**MTHFD2L (Bifunctional methylenetetrahydrofolate dehydrogenase/cyclohydrolase 2, mitochondrial) in Homo sapiens**

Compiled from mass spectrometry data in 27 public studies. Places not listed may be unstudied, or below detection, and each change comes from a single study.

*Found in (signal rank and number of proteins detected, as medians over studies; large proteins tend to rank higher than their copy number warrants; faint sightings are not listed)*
- SEM cells [rank 1300 of 8100 (1 study)]
- LNCaP AI cells [rank 1400 of 6700 (1 study)]
- HCT116 cells [rank 3600 of 7800 (2 studies, 3500 to 3700)]
- left ventricle [rank 3200 of 5600 (4 studies, 2700 to 4100)]
- interventricular septum [rank 3500 of 5400 (1 study)]
- right atrium [rank 3500 of 5200 (1 study)]
- prefrontal cortex [rank 4700 of 8500 (1 study)]
- myocardium [rank 3900 of 6000 (1 study)]
- A375 cells [rank 5100 of 9000 (1 study)]
- iPSC-derived neurons [rank 5000 of 7400 (2 studies, 4200 to 5700)]
- D283 Med cells [rank 6400 of 9600 (1 study)]
- kidney tubular epithelial cells [rank 6400 of 9200 (1 study)]

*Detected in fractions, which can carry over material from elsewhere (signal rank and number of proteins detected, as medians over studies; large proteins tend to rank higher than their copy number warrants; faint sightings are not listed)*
- K562 cells, mitochondria soluble fraction [rank 390 of 2200 (1 study)]

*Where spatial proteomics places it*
- nucleus (UniProt gives mitochondrion) [NCI-H1568 cells]

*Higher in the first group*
- human ASC/TERT1 adipose-derived mesenchymal stem cells carrying an empty vector; osteogenic induction for 14 days vs growth medium (day 0), mock control cells: 2.3-fold (n=3)
- human Calu-3 lung adenocarcinoma cells; alpha variant SARS-CoV-2 (7 days) vs not infected: 1.7-fold (n=3)
- human HCT-116 colon cancer cells; CB039 (24 h) vs DMSO: 3.9-fold (n=4)
- H9 human embryonic stem cells differentiating into induced neurons by NGN2 induction; day 2 vs day 0 of neuronal differentiation: 1.3-fold (n=2)
- H9 human embryonic stem cells differentiating into induced neurons by NGN2 induction; day 4 vs day 0 of neuronal differentiation: 1.8-fold (n=2)
- H9 human embryonic stem cells differentiating into induced neurons by NGN2 induction; day 6 vs day 0 of neuronal differentiation: 2.1-fold (n=2)
- H9 human embryonic stem cells differentiating into induced neurons by NGN2 induction; day 8 vs day 0 of neuronal differentiation: 2.6-fold (n=2); this study has 2 more such comparisons
- human iPSC-derived cardiomyocytes; day 60 vs day 5 of maturation, cTnC D65A mutant: quantified only in D65A day 60 flat (n=3)
- human ReNcell neural stem cells differentiated into neurons; day 18 vs day 0 of neuronal induction, 2D culture: 1.7-fold (n=2)
- human ReNcell neural stem cells differentiated into neurons; day 3 vs day 0 of neuronal induction, 3D culture: 1.4-fold (n=2)
- human ReNcell neural stem cells differentiated into neurons; day 8 vs day 0 of neuronal induction, 3D culture: 1.6-fold (n=2)
- human ReNcell neural stem cells differentiated into neurons; day 18 vs day 0 of neuronal induction, 3D culture: 1.8-fold (n=2)
- human induced pluripotent stem cell-derived retinal pigment epithelium monolayers; 12 h after enzymatic dissociation vs undissociated monolayer: 1.9-fold (n=3)
- human induced pluripotent stem cell-derived retinal pigment epithelium monolayers; 48 h after enzymatic dissociation vs undissociated monolayer: 1.9-fold (n=3)
- human U251 glioblastoma cells under continuous temozolomide treatment; temozolomide for 10 days vs untreated: 1.9-fold (n=5)

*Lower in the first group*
- human HAP1 cells; NUP58 hypomorphic mutant clones vs empty vector control, both early passage: 1.3-fold (n=3)
- human SEM B-cell acute lymphoblastic leukemia cells carrying an auxin-inducible degron on CTCF; CTCF degradation by IAA (48 h) vs untreated: 1.3-fold (n=3)

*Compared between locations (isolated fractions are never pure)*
- Homo sapiens CD4+ T cells; membrane/organelle fraction vs cytosol, resting cells: 3.1-fold higher (n=3)